PF3D7_1405800 – Ribosome biogenesis protein BOP1 homolog in Plasmodium falciparum [Q8IM36]

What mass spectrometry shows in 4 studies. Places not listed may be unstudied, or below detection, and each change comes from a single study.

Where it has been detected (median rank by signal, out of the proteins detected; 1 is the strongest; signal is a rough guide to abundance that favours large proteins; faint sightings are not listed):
• gametocytes	rank 960 of 4300 (1 study)
• asexual blood stage (Plasmodium falciparum with Homo sapiens)	rank 1200 of 5900 (1 study)
• cultured cells	rank 1000 of 3800 (2 studies, 760 to 1200)
• cultured cells (Plasmodium falciparum with Homo sapiens)	rank 1200 of 2500 (1 study)

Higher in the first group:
• GID2 knockout vs wild type [Plasmodium falciparum parasites in cultured human red blood cells, whole cell lysate]: 2.4× (n=5)